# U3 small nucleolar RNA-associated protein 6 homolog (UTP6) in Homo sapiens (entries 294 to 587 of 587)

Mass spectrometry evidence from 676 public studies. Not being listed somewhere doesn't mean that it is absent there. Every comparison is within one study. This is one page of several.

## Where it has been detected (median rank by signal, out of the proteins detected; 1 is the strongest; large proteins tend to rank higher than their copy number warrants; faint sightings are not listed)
A1847 cells [rank 2600 of 4400 (1 study)]
induced neurons [rank 3400 of 7600 (3 studies, 2400 to 4000)]
SeAx cells [rank 2300 of 3500 (1 study)]
HSC-6 cells [rank 2200 of 3200 (1 study)]
iPSC-derived cardiomyocyte differentiation culture [rank 2600 of 4400 (1 study)]
HFF-1 cells (Homo sapiens with Human betaherpesvirus 5) [rank 2800 of 5100 (1 study)]
hESC-derived organoids [rank 3300 of 7200 (1 study)]
astrocytes (Homo sapiens with Human immunodeficiency virus 1 with Severe acute respiratory syndrome coronavirus 2) [rank 2900 of 5600 (1 study)]
Caki-1 cells [rank 2300 of 3400 (1 study)]
THP-1 macrophages [rank 3100 of 6300 (2 studies, 3000 to 3300)]
BT-474 cells [rank 2900 of 5600 (3 studies, 2000 to 4400)]
NT2-D1 cells [rank 2700 of 4800 (1 study)]
SW1463 cells [rank 3700 of 8600 (1 study)]
LM3 cells [rank 2900 of 5300 (1 study)]
MRC-5 cells [rank 2700 of 4700 (2 studies, 1700 to 3700)]
HFFF-TERT fibroblasts (Homo sapiens with human cytomegalovirus) [rank 3000 of 5800 (1 study)]
NIH:OVCAR-3 cells [rank 2800 of 4900 (1 study)]
oral squamous cell carcinoma [rank 2700 of 4600 (1 study)]
RPMI-8226 cells [rank 3100 of 6200 (2 studies, 2800 to 3500)]
peripheral blood mononuclear cells [rank 3100 of 6100 (2 studies, 3000 to 3200)]
memory T cells [rank 3000 of 5500 (1 study)]
keratinocytes [rank 2700 of 4500 (2 studies, 2000 to 3400)]
iPSC-derived myoblasts [rank 3100 of 5700 (1 study)]
HUVEC-CS cells [rank 3100 of 5900 (1 study)]
leukemic stem/progenitor cells [rank 3600 of 7800 (1 study)]
liver sinusoidal endothelial cells [rank 3400 of 6800 (1 study)]
KM12L4a cells [rank 3100 of 5600 (1 study)]
umbilical vein endothelial cells [rank 3100 of 5900 (2 studies, 3000 to 3300)]
THP-1 macrophages (Homo sapiens with Vaccinia virus) [rank 3500 of 7200 (1 study)]
breast tumor [rank 2800 of 4600 (1 study)]
astrocytes (Homo sapiens with Severe acute respiratory syndrome coronavirus 2) [rank 3100 of 5600 (1 study)]
endothelial cells [rank 2700 of 4300 (1 study)]
naive T cells [rank 3000 of 5400 (1 study)]
neurons [rank 3100 of 5800 (1 study)]
trophoblast stem cells [rank 3000 of 5200 (2 studies, 2600 to 3400)]
OPM-2 cells [rank 3800 of 8100 (1 study)]
limbal epithelial stem cells [rank 2700 of 4100 (1 study)]
IMR-90 cells [rank 3600 of 7500 (1 study)]
lentoid bodies [rank 3900 of 8700 (1 study)]
H4 cells [rank 3000 of 5100 (1 study)]
A549-ACE2 cells (Homo sapiens with Severe acute respiratory syndrome-related coronavirus) [rank 3200 of 5700 (1 study)]
Huh7 xenograft tumor (Homo sapiens with Mus musculus) [rank 2800 of 4400 (1 study)]
H441 cells [rank 3700 of 7700 (2 studies, 3100 to 4300)]
pancreatic stellate cells [rank 2800 of 4200 (1 study)]
SK-N-BE(2)-C cells [rank 2900 of 4700 (1 study)]
THP-1 cells (Homo sapiens with Semliki Forest virus) [rank 3000 of 4900 (1 study)]
neural stem cells [rank 4000 of 8400 (2 studies, 2900 to 5100)]
SCC13 cells [rank 2900 of 4400 (1 study)]
NCI-H660 cells [rank 4200 of 9500 (1 study)]
iPSC-derived cardioids [rank 3000 of 4600 (1 study)]
OVSAHO cells [rank 3100 of 5000 (1 study)]
SK-N-SH cells (Homo sapiens with Severe acute respiratory syndrome coronavirus 2) [rank 3000 of 4600 (1 study)]
AMO-1 cells [rank 3200 of 5300 (1 study)]
lymphoma cell lines [rank 4200 of 9100 (1 study)]
AML blasts [rank 3300 of 5800 (2 studies, 3200 to 3500)]
SCaBER cells [rank 3200 of 5400 (1 study)]
synovial membrane [rank 3700 of 7000 (1 study)]
CD34+ bone marrow cells [rank 2800 of 4100 (1 study)]
N/TERT keratinocytes [rank 3000 of 4700 (1 study)]
BT40 cells [rank 3000 of 4600 (1 study)]
double-positive cells [rank 3400 of 5800 (1 study)]
BJ-5ta cells [rank 3600 of 6400 (1 study)]
NCI-H292 cells [rank 3500 of 6000 (1 study)]
143B cells [rank 3000 of 4500 (1 study)]
PNT1A cells [rank 3300 of 5300 (1 study)]
KURAMOCHI cells [rank 3200 of 5100 (1 study)]
brain endothelial cells [rank 4200 of 8500 (1 study)]
HUVEC [rank 3600 of 6500 (5 studies, 2500 to 4200)]
luminal progenitor cells [rank 3500 of 5800 (1 study)]
pericytes [rank 3700 of 6500 (1 study)]
MRC-5 cells (Homo sapiens with Simian adenovirus Y25 with Severe acute respiratory syndrome coronavirus 2) [rank 3600 of 5900 (1 study)]
brain microvascular endothelial cells [rank 3400 of 5300 (3 studies, 3000 to 4600)]
aortic endothelial cells [rank 4300 of 8600 (1 study)]
EBC-1 cells [rank 3900 of 7100 (1 study)]
transplanted colon organoids [rank 3900 of 6700 (1 study)]
colorectal adenoma [rank 3800 of 6300 (2 studies, 3500 to 4000)]
patient-derived tumoroids [rank 3900 of 6600 (1 study)]
LGG275 astrocytoma cells [rank 3500 of 5300 (1 study)]
iPSC-derived microglia [rank 3900 of 6700 (2 studies)]
retinal pigment epithelium [rank 4100 of 7100 (1 study)]
CD4+CCR6+ T cells [rank 3400 of 5000 (1 study)]
SK-OV-3 cells [rank 3400 of 4900 (1 study)]
DU145 cells [rank 3800 of 6200 (2 studies, 3300 to 4300)]
H1299 cells [rank 4200 of 7500 (2 studies, 3500 to 4900)]
cerebral organoids [rank 4000 of 6500 (4 studies, 2300 to 4900)]
endothelial colony forming cells [rank 4500 of 8300 (1 study)]
liver spheroids [rank 3800 of 5900 (1 study)]
skin tumor [rank 4000 of 6500 (1 study)]
pericytes (Homo sapiens with Human immunodeficiency virus 1 with Severe acute respiratory syndrome coronavirus 2) [rank 4000 of 6500 (1 study)]
aortic smooth muscle cells [rank 3600 of 5300 (1 study)]
dermal fibroblasts [rank 3800 of 5900 (3 studies, 2100 to 5600)]
lung [rank 4900 of 9800 (2 studies, 3900 to 5900)]
iPSC-derived midbrain progenitor cells [rank 4100 of 6700 (1 study)]
melanoma [rank 4300 of 7300 (1 study)]
iPSC-derived astrocytes [rank 3900 of 6000 (2 studies, 3400 to 4300)]
cardiac endothelial cells [rank 4600 of 8400 (1 study)]
kidney endothelial cells [rank 4600 of 8500 (1 study)]
A549 cells (Homo sapiens with Influenza B virus) [rank 3700 of 5300 (1 study)]
lung endothelial cells [rank 4600 of 8500 (1 study)]
liver metastasis [rank 4200 of 7000 (1 study)]
HFF-1 cells [rank 4300 of 7200 (2 studies, 3300 to 5300)]
pericytes (Homo sapiens with Severe acute respiratory syndrome coronavirus 2) [rank 4100 of 6500 (1 study)]
hepatic stellate cells [rank 4100 of 6400 (1 study)]
2-cell embryo [rank 4000 of 6100 (1 study)]
cultured adipocytes [rank 4000 of 6000 (1 study)]
skin organoid epidermis [rank 4400 of 7100 (1 study)]
enteroids [rank 4200 of 6300 (1 study)]
midbrain organoids [rank 4200 of 6300 (1 study)]
Ishikawa cells [rank 4400 of 6800 (1 study)]
placenta barrier model [rank 4500 of 7000 (1 study)]
skin fibroblasts [rank 4600 of 7300 (2 studies, 3200 to 6000)]
liver endothelial cells [rank 5000 of 8400 (1 study)]
blood outgrowth endothelial cells [rank 5000 of 8300 (1 study)]
cholangiocytes [rank 4700 of 7500 (1 study)]
ovarian tumor [rank 4500 of 6800 (2 studies, 4100 to 4900)]
microglia [rank 4700 of 7200 (1 study)]
pancreatic neuroendocrine neoplasm [rank 4600 of 7000 (1 study)]
prostate cancer organoids [rank 4600 of 7100 (1 study)]
OECM-1 cells [rank 4500 of 6700 (1 study)]
pancreas [rank 4300 of 6200 (1 study)]
colorectal tumor [rank 5000 of 8000 (2 studies, 3700 to 6300)]
metastatic pancreatic ductal adenocarcinoma tumor [rank 4700 of 7000 (1 study)]
jejunal enteroids [rank 4600 of 6700 (1 study)]
medulloblastoma [rank 5000 of 7700 (2 studies, 4500 to 5400)]
pancreatic tumor [rank 5400 of 8200 (2 studies, 4700 to 6100)]
medulloblastoma tumor [rank 5500 of 8300 (1 study)]
iPSC-derived macrophages [rank 5800 of 9100 (1 study)]

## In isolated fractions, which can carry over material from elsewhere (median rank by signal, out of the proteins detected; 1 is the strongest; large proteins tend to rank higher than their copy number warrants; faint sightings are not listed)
Huh7 cells, nucleus [rank 420 of 4200 (1 study)]
HEK293 cells, chromatin [rank 500 of 4500 (1 study)]
HCT116 cells, nucleus [rank 480 of 3700 (2 studies, 430 to 540)]
RPE1 cells, chromatin [rank 570 of 4600 (1 study)]
KBM-7 cells, chromatin [rank 480 of 3200 (1 study)]
H1299 cells, nuclear inclusions [rank 500 of 3300 (1 study)]
ARH-77 cells, cell surface [rank 490 of 2500 (1 study)]
HEK293 cells, Sarkosyl-soluble fraction [rank 610 of 3300 (1 study)]
U2OS cells, chromatin [rank 760 of 4400 (2 studies, 350 to 1200)]
HEK293T cells, microsomes [rank 1100 of 6400 (1 study)]
fibroblasts, nucleus (Homo sapiens with Murine respirovirus) [rank 1100 of 6600 (1 study)]
foreskin fibroblasts, nucleus [rank 970 of 4500 (1 study)]
HEK293T cells, REEP5-positive ER membrane vesicles [rank 900 of 3700 (1 study)]
AMO-1 cells, cell surface [rank 760 of 2600 (1 study)]
fibroblasts, nucleus [rank 1200 of 6600 (1 study)]
metastatic melanoma tissue, extracellular vesicles [rank 1200 of 6000 (1 study)]
HEK293F cells, nucleus [rank 1200 of 5100 (1 study)]
iPSC-derived cardiac fibroblast matrix, decellularized extracellular matrix [rank 1600 of 5700 (1 study)]
IMR-90 cells, insoluble fraction [rank 1800 of 7300 (1 study)]

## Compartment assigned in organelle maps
nucleus [U2OS cells, NCI-H1568 cells, NCI-H1975 cells, NCI-H2009 cells, NCI-H727 cells, Flp-In 293 cells, iNeurons, CFBE41o- cells]

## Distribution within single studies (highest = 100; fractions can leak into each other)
pleura cancer cell lines 100, biliary tract cancer cell lines 92, thyroid cancer cells 80, liver cancer cell lines 69, down to autonomic ganglia cancer cell lines 29
HCC2157 cells 100, HCC1599 cells 97, MDA-MB-231 cells 71, MDA-MB-468 cells 66, down to HCC1937 cells 54
induced pluripotent stem cells 100, embryoid bodies 78, foreskin fibroblasts 50
BV-173 cells cell surface 100, EBV B lymphoblastoid cells cell surface 89, RS4;11 cells cell surface 73, KOPN-8 cells cell surface 73, down to REH cells cell surface 37
SIG-M5 cells 100, HL-60 cells 100, PLB-985 cells 97, HEL92.1.7 cells 96, down to Mono-Mac-6 cells 42
KYSE-270 cells 100, SU.86.86 cells 91, TT cells 28, COR-L24 cells 20
induced pluripotent stem cells 100, iPSC-derived endothelial cells 22, HUVEC 19
HEK293T cells 100, Jurkat cells 69, CAL-33 cells 67, SK-N-AS cells 49
HCT116 cells 100, HEK293T cells 85, U2OS cells 81, RPE1 cells 55
HepG2 cells 100, HLE cells 86, HLF cells 83, HuH-6 cells 74, down to SNU-387 cells 20
K562 cells 100, NCI-H2030 cells 97, BLM cells 86, SK-MEL-2 cells 85, down to MCF7 cells 46
HPAC cells 100, PANC-1 cells 66, MIA PaCa-2 cells 63, Panc 10.05 cells 40, down to AsPC-1 cells 36
K562 cells 100, HepG2 cells 88, HEK293 cells 59, RKO cells 56, down to GAMG cells 11
HepG2 cells 100, HLE cells 86, HLF cells 83, HuH-1 cells 73, down to SNU-387 cells 20
fractions of neural stem cells: nucleus 100, whole 21, cytosol 21

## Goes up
EBV infection (2 days) vs uninfected [primary B cells isolated from human peripheral blood and cultured]: 1.7× (n=3)
EBV infection (4 days) vs uninfected [primary B cells isolated from human peripheral blood and cultured]: 1.4× (n=3)
neoplastic parenchyma vs histologically healthy acinar parenchyma [microdissected parenchymal regions of pancreas from pancreatic ductal adenocarcinoma patients]: 4.9× (n=9)
HCMV infection (72 h) vs mock, in wild-type cells [human HFF-1 foreskin fibroblasts]: 1.6× (n=4)
HCMV infection (48 h) vs mock, in ZAP knockout cells [human HFF-1 foreskin fibroblasts]: 1.5× (n=4)
HCMV infection (72 h) vs mock, in ZAP knockout cells [human HFF-1 foreskin fibroblasts]: 1.5× (n=4)
narciclasine (24 h) vs DMSO [human HMC3 microglial cells]: 1.6× (n=3)
iPSC 201B7 vs parental dermal fibroblasts [human induced pluripotent stem cells 201B7 vs human dermal fibroblasts HDF1388 in culture]: 3.8× (n=3)
TGF-β1 vs untreated [human LX-2 hepatic stellate cell line lysates]: 1.6× (n=6)
stimulation (anti-CD3/CD28, IL-12, IL-18, 18 h) vs IL-2 only [IL-2 expanded human MAIT cells isolated from blood and cultured]: 1.7× (n=4)
ALKAL2 with lorlatinib vs ALKAL2 alone, 24 h [human NB1 neuroblastoma cells]: 1.6× (n=2)
signet ring carcinoma cells vs non-cancerous epithelial cells [laser-microdissected cells from formalin-fixed prostate tissue of a patient with signet ring cell carcinoma]: 1.9× (n=3)
12 h after enzymatic dissociation vs undissociated monolayer [human induced pluripotent stem cell-derived retinal pigment epithelium monolayers]: 1.4× (n=3)
48 h after enzymatic dissociation vs undissociated monolayer [human induced pluripotent stem cell-derived retinal pigment epithelium monolayers]: 1.5× (n=3)
TNF plus Smac mimetic plus IDN-6556 (7 h) vs untreated [culture supernatant of human U937 cells]: quantified only in necroptosis 7h (n=4)

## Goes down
22Rv1 prostate cancer cells vs benign RWPE-1 cells, both in MEM [human 22Rv1 prostate cancer cells vs human RWPE-1 benign prostate epithelial cells]: 1.6× (n=3)
vemurafenib (24 h) vs untreated [human A375 melanoma cells]: 1.8× (n=3)
dexamethasone (1 µM, 48 h) vs untreated [human A549 lung adenocarcinoma cells]: 1.9× (n=4)
osteogenic induction for 14 days vs growth medium (day 0), mock control cells [human ASC/TERT1 adipose-derived mesenchymal stem cells carrying an empty vector]: 1.7× (n=3)
BT-549 triple-negative breast cancer cells vs non-tumorigenic MCF-10A cells [human BT-549 breast cancer cells vs human MCF-10A breast epithelial cells]: 3.2× (n=9)
day 25 vs day 0 of differentiation [human cerebral organoids derived from stem cells]: 1.4× (n=4)
day 43 vs day 0 of differentiation [human cerebral organoids derived from stem cells]: 1.9× (n=4)
day 70 vs day 0 of differentiation [human cerebral organoids derived from stem cells]: 2.3× (n=4)
day 120 vs day 0 of differentiation [human cerebral organoids derived from stem cells]: 2.2× (n=4)
doxycycline-induced EWSR1-FLI1 knockdown vs untreated [human CHLA-10 Ewing sarcoma cells with doxycycline-inducible EWSR1-FLI1 shRNA]: 1.8× (n=3)
cortical organoids (IDMA medium) vs undifferentiated iPSCs [10-week cortical organoids differentiated from human induced pluripotent stem cells vs human induced pluripotent stem cells (UCLiOO017-A-1 line)]: 23× (n=3)
cortical organoids (BrainPhys medium) vs undifferentiated iPSCs [10-week cortical organoids differentiated from human induced pluripotent stem cells vs human induced pluripotent stem cells (UCLiOO017-A-1 line)]: 39× (n=3)
STM METTL3 inhibitor vs DMSO [cultured human cells]: 1.6× (n=4)
14 days of differentiation (PBS) vs undifferentiated [human neural stem cells differentiated in culture for 14 days vs human neural stem cells in culture]: 1.7× (n=3)
embryoid body differentiation vs undifferentiated stem cells [embryoid bodies differentiated from human H9 embryonic stem cells vs human H9 embryonic stem cells]: 1.4× (n=3)
embryoid body differentiation vs undifferentiated stem cells [embryoid bodies differentiated from human HS980 embryonic stem cells vs human HS980 embryonic stem cells]: 1.5× (n=3)
polychromatophilic stage vs late basophilic stage [FACS-sorted erythroid cells from in vitro differentiation of human CD34+ hematopoietic stem and progenitor cells]: 2× (n=4)
orthochromatic stage vs polychromatophilic stage [FACS-sorted erythroid cells from in vitro differentiation of human CD34+ hematopoietic stem and progenitor cells]: 2.1× (n=4)
gefitinib-resistant HCC827/GR vs parental HCC827 [human HCC827 lung adenocarcinoma cells]: 1.9× (n=3)
20 µM berberine vs DMSO control [human HCT116 colon cancer cells]: 2.1× (n=3, technical repeats)
CB039 (24 h) vs DMSO [human HCT-116 colon cancer cells]: 1.5× (n=4)
indisulam (24 h) vs DMSO [human HCT116 cells]: 1.6× (n=6)
chronic heat stress 39 °C for 4 days vs 37 °C, Hsp90α knockout [human HEK293T cells]: 2× (n=3)
chronic heat stress 39 °C for 4 days vs 37 °C, Hsp90β knockout [human HEK293T cells]: 1.8× (n=3)
miR-940 overexpression vs control pre-miR transfection [human HT-1080 fibrosarcoma cells]: 1.7× (n=4)
ionizing radiation-induced senescence vs proliferating cells [human hTERT RPE-1 retinal pigment epithelial cells]: 2.1× (n=4)
Zika virus infection vs mock, in empty-vector control cells [human Huh7.5 hepatoma cells transduced with lentivirus]: quantified only in control mock (n=4)
day 7 vs day 0 of differentiation [human imBMEP-A immortalized bone marrow erythroid progenitor cells]: 4.6× (n=8)
DMAG-17 (3 days) vs untreated [proliferative early-passage human IMR90 lung fibroblasts]: 2.2× (n=3)
induced hepatocytes vs iPSCs, both control [induced hepatocytes differentiated from human iPSCs in culture vs human induced pluripotent stem cells]: quantified only in iPSC control (n=5)
Ngn2-induced neurons (18 days) vs hiPSCs [human hiPSC-derived Ngn2-induced neurons vs human hiPSCs]: 4× (n=2)
day 1 vs day 0 of neuronal differentiation [H9 human embryonic stem cells differentiating into induced neurons by NGN2 induction]: 1.6× (n=2)
day 2 vs day 0 of neuronal differentiation [H9 human embryonic stem cells differentiating into induced neurons by NGN2 induction]: 2.2× (n=2)
day 4 vs day 0 of neuronal differentiation [H9 human embryonic stem cells differentiating into induced neurons by NGN2 induction]: 2.4× (n=2)
day 6 vs day 0 of neuronal differentiation [H9 human embryonic stem cells differentiating into induced neurons by NGN2 induction]: 2.8× (n=2); this study has 3 more such comparisons
day 40 neurons vs undifferentiated iPSCs [human iPSC-derived NGN2-induced glial-free excitatory neurons (igNeurons) differentiated from iPSCs]: quantified only in iPSC day 0 (n=3)
day 7 of neuronal induction vs undifferentiated iPSCs [human iPSC-derived cells carrying doxycycline-inducible NGN2, cultured feeder-free]: 2.3× (n=3)
day 14 of neuronal induction vs undifferentiated iPSCs [human iPSC-derived cells carrying doxycycline-inducible NGN2, cultured feeder-free]: 2.2× (n=3)
day 60 vs day 5 of maturation, wild type [human iPSC-derived cardiomyocytes]: 9.3× (n=3)
day 60 vs day 5 of maturation, cTnC D65A mutant [human iPSC-derived cardiomyocytes]: 2.5× (n=3)
iPSC-derived endothelial cells (day 21) vs undifferentiated iPSCs [human iPSC-derived endothelial cells vs human induced pluripotent stem cells]: 3.5× (n=3)
day 17 of differentiation vs day 0 [human induced pluripotent stem cells differentiated into keratinocytes in culture]: 3.5× (n=5)
day 7 of neuronal differentiation vs undifferentiated iPSCs [human KOLF2.1J iPSCs differentiated into neurons in culture]: 2× (n=5)
day 10 of neuronal differentiation vs undifferentiated iPSCs [human KOLF2.1J iPSCs differentiated into neurons in culture]: 4.3× (n=5)
day 14 of neuronal differentiation vs undifferentiated iPSCs [human KOLF2.1J iPSCs differentiated into neurons in culture]: 4.9× (n=5)
day 21 of neuronal differentiation vs undifferentiated iPSCs [human KOLF2.1J iPSCs differentiated into neurons in culture]: 4.5× (n=5)
day 28 of neuronal differentiation vs undifferentiated iPSCs [human KOLF2.1J iPSCs differentiated into neurons in culture]: 6.7× (n=5)
day 13 of differentiation vs day 0 iPSCs [human Ff-I01 iPSCs differentiated into hepatocyte-like cells in 2D culture]: 1.5× (n=3)
day 17 of differentiation vs day 0 iPSCs [human Ff-I01 iPSCs differentiated into hepatocyte-like cells in 2D culture]: 1.9× (n=2)
day 21 of differentiation vs day 0 iPSCs [human Ff-I01 iPSCs differentiated into hepatocyte-like cells in 2D culture]: 2.5× (n=3)
10 nM R1881 vs ethanol vehicle [human LNCaP cells grown in charcoal-stripped serum medium]: 1.7× (n=3)
day 15 of differentiation vs day 0, wild type [human LUHMES cells differentiated towards neurons in culture]: 2.4× (n=3)
TGF-β1 (10 days) vs untreated [human MCF10A cells]: 1.4× (n=2)
palbociclib (7 days) vs DMSO, in serum-containing medium [human MDA-MB-231 breast cancer cells]: 2× (n=2)
palbociclib (7 days) vs DMSO, serum-free medium for the last 24 h [human MDA-MB-231 breast cancer cells]: 1.7× (n=3)
MDA-MB-231 triple-negative breast cancer cells vs non-tumorigenic MCF-10A cells [human MDA-MB-231 breast cancer cells vs human MCF-10A breast epithelial cells]: 2.8× (n=9)
radioresistant vs parental (radiosensitive) [human MDA-MB-231 triple-negative breast cancer cells]: 1.9× (n=3)
neural progenitor cells vs pluripotent stem cells [neural progenitor cells differentiated from human induced pluripotent stem cells vs human induced pluripotent stem cells]: 2.6× (n=6)
RMC-7977 (168 h) vs DMSO [human PANC-1 pancreatic cancer cells]: 1.6× (n=3)
500 nM brequinar (24 h) vs DMSO [human PaTu-8902 pancreatic cancer cells]: 1.5× (n=3)
5 uM brequinar (24 h) vs DMSO [human PaTu-8902 pancreatic cancer cells]: 3.5× (n=3)
500 nM brequinar (7 days) vs DMSO [human PaTu-8902 pancreatic cancer cells]: 2.5× (n=3)
5 uM brequinar (7 days) vs DMSO [human PaTu-8902 pancreatic cancer cells]: 3.6× (n=3)
5 uM brequinar (24 h) vs DMSO [human PaTu-8988T pancreatic cancer cells]: 4.7× (n=3)
day 3 vs day 0 of neuronal induction, 2D culture [human ReNcell neural stem cells differentiated into neurons]: 1.9× (n=2)
day 8 vs day 0 of neuronal induction, 2D culture [human ReNcell neural stem cells differentiated into neurons]: 2.3× (n=2)
day 18 vs day 0 of neuronal induction, 2D culture [human ReNcell neural stem cells differentiated into neurons]: 2.2× (n=2)
day 3 vs day 0 of neuronal induction, 3D culture [human ReNcell neural stem cells differentiated into neurons]: 1.4× (n=2)
palbociclib alone (enlarged) vs palbociclib plus Torin1 for 6 days [human RPE1 cells arrested in G1 with palbociclib]: 1.4× (n=3)
retinoic acid (7 days) vs vehicle [human SH-SY5Y neuroblastoma cells]: quantified only in vehicle 7 d (n=3)
differentiated vs undifferentiated, wild type [human SH-SY5Y neuroblastoma cells]: 2.1× (n=3)
8 days vs 0 min of differentiation [human pluripotent stem cells differentiating into cerebral organoids]: 1.3× (n=4)
MZ1-resistant vs parental [human SUM159 breast cancer cells]: 1.7× (n=4)
PMA-differentiated M0 macrophages vs undifferentiated THP-1 monocytes [PMA-differentiated human THP-1 macrophages vs human THP-1 cells]: 1.8× (n=3)
DON vs untreated [human U1 promonocytic cells latently infected with HIV-1]: 1.9× (n=3)
DON plus prostratin vs untreated [human U1 promonocytic cells latently infected with HIV-1]: 1.9× (n=3)
DON vs untreated [human U937 promonocytic cells]: 2× (n=3)
DON plus prostratin vs untreated [human U937 promonocytic cells]: 2× (n=3)

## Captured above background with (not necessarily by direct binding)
GFP-ELOF1 pull-down vs GFP alone, untreated [GFP pull-downs from chromatin-enriched fractions of human cells]: quantified only in ELOF1 (n=4)
GFP-ELOF1 pull-down vs GFP alone, after UV [GFP pull-downs from chromatin-enriched fractions of human cells]: quantified only in ELOF1 UV (n=4)
mutant GFP-ELOF1 pull-down vs GFP alone, untreated [GFP pull-downs from chromatin-enriched fractions of human cells]: quantified only in ELOF1 mutant (n=4)
mutant GFP-ELOF1 pull-down vs GFP alone, after UV [GFP pull-downs from chromatin-enriched fractions of human cells]: quantified only in ELOF1 mutant UV (n=4)
UXT BioID vs EGFP BioID, with FBS [streptavidin pull-downs of BioID-labelled proteins from human Flp-In T-REx 293 cells]: 2.1× (n=3)
RNA pol I (RP4194) immunoprecipitation vs normal IgG control [anti-RNA polymerase I (RP4194) immunoprecipitates from nucleoli of human HCT116 cells]: quantified only in Pol I IP (n=4)
UTP4-GFP pull-down vs control [anti-GFP pull-downs from human HCT116 cells]: 8.3× (n=3)
TSR1-GFP pull-down vs untagged control [anti-GFP pull-downs from human HCT116 cells]: 2.1× (n=3)
PES1-GFP pull-down vs untagged control [anti-GFP pull-downs from human HCT116 cells]: 7.2× (n=5)
GTPBP4-GFP pull-down vs untagged control [GFP-trap pull-downs from human HCT116 cells]: 4.2× (n=3)
RPN11-biotin pull-down vs untagged wild-type control, not crosslinked [streptavidin pull-downs from human HCT116 cells]: quantified only in RPN11 bait (n=2)
E326K GCase pull-down vs empty vector control [anti-FLAG pull-downs from human Flp-In T-REx HEK293 cells inducibly expressing V5-FLAG-tagged GCase or empty vector]: 6.8× (n=2)
L444P GCase pull-down vs empty vector control [anti-FLAG pull-downs from human Flp-In T-REx HEK293 cells inducibly expressing V5-FLAG-tagged GCase or empty vector]: 7.5× (n=2)
APEX2-ULK1 vs APEX2 alone, both with non-targeting siRNA [APEX2 proximity-labelling streptavidin pull-downs from human HEK293 Flp-In T-REx cells]: 4.5× (n=3)
APEX2-ULK1 vs APEX2 alone, both with FIP200 siRNA [APEX2 proximity-labelling streptavidin pull-downs from human HEK293 Flp-In T-REx cells]: 4.1× (n=3)
RAB5C-SAMM50 split-TurboID vs SAMM50 C-terminal half alone, steady state [streptavidin pull-downs of biotinylated proteins from human HEK293 cells expressing split-TurboID constructs]: quantified only in RAB5C-SAMM50 split (n=3)
BmTyr with Cu labeling vs untransfected [human HEK293T cells, nucleus proximity-labeling samples]: quantified only in BmTyr Cu (n=3)
APEX2-ULK1 wild type vs APEX2 alone, both tethered to mitochondria [APEX2 proximity-labelling streptavidin pull-downs from human U2OS Flp-In T-REx cells expressing mitochondria-anchored FRB-FIS1]: 6.2× (n=3)

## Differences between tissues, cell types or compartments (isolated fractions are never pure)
cancer-associated fibroblasts vs cancer cell lines [Homo sapiens]: 1.6× lower (n=3)
nucleus vs cytosol, resting cells [Homo sapiens CD4+ T cells]: 3.2× higher (n=3)
nucleus vs cytoplasm in mock-infected cells [Homo sapiens cultured cells]: 21× higher (n=4)
fibroblasts vs iPSCs [Homo sapiens]: 1.9× lower (n=3)
foreskin fibroblasts vs H9 embryonic stem cells [Homo sapiens]: 1.6× lower (n=3)
foreskin fibroblasts vs HS980 embryonic stem cells [Homo sapiens]: 1.7× lower (n=3)
nuclear vs cytoplasmic fraction, mock-infected [Homo sapiens foreskin fibroblasts]: 6× higher (n=3)
HCT116 vs HCT15 cells, both with BSA vehicle [Homo sapiens]: 1.6× higher (n=6)
nuclear fraction vs cytoplasmic fraction [Homo sapiens HEK293F cells]: 10× higher (n=4)
microsomes vs cell lysate [human HEK293T cells expressing cleavable epitope-tagged REEP5]: 1.7× higher (n=3)
HepG2 cells vs PH5CH hepatocytes [Homo sapiens]: 2× higher (n=3)
HLE cells vs PH5CH hepatocytes [Homo sapiens]: 1.6× higher (n=3)
HUVECs vs iPSCs [Homo sapiens]: 3.8× lower (n=3)
CD44-negative GLAST-negative oligodendrocyte-like cells vs CD44-positive GLAST-positive astrocyte-like cells [sorted cells of the IDH1-mutant astrocytoma-derived line LGG275 after growth factor withdrawal]: 1.5× higher (n=3)
nucleus vs whole cell input [human neural stem cells]: 4.4× higher (n=4)
nucleus vs cytosol [human neural stem cells]: 4.8× higher (n=4)
RKO cells vs iPSCs [Homo sapiens]: 1.3× higher (n=3)

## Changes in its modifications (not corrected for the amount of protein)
K177 acetylation (Q9NYH9): HDAC3 knockout with catalytically inactive HDAC3 vs wild type [human HAP1 cells]: 1.4× higher (n=3)
K192 acetylation (Q9NYH9): MS-275 (3 µM, 24 h) vs untreated [human HAP1 cells]: 1.5× higher (n=3)
K295 acetylation (Q9NYH9): HDAC3 knockout with catalytically inactive HDAC3 vs wild type [human HAP1 cells]: 1.5× higher (n=3)
K80 acetylation (Q9NYH9): HDAC3 knockout with catalytically inactive HDAC3 vs wild type [human HAP1 cells]: 1.3× higher (n=3)